Title: Trypanosoma cruzi C4B63_10g515 Intraflagellar transport protein 27

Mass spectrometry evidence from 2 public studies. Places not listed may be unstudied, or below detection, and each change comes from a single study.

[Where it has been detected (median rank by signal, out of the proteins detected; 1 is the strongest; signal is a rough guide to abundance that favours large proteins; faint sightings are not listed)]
- cultured cells (Trypanosoma cruzi with Rattus norvegicus): #820 of 3100 (1 study)
- cultured cells: #1200 of 3200 (1 study)
- trypomastigotes: #1600 of 2300 (1 study)

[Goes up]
- metacyclic trypomastigotes vs epimastigotes, in Trypanosoma cruzi Sylvio X10 metacyclic trypomastigotes purified from culture vs Trypanosoma cruzi Sylvio X10 epimastigotes from axenic culture: 1.8x (n=4)
- amastigotes vs epimastigotes, in Trypanosoma cruzi Sylvio X10 amastigotes purified from infected H9-C2 cardiomyocyte cultures vs Trypanosoma cruzi Sylvio X10 epimastigotes from axenic culture: 1.8x (n=4)
- cell-derived trypomastigotes vs epimastigotes, in Trypanosoma cruzi Sylvio X10 cell culture-derived trypomastigotes from infected H9-C2 cardiomyocyte cultures vs Trypanosoma cruzi Sylvio X10 epimastigotes from axenic culture: 1.4x (n=4)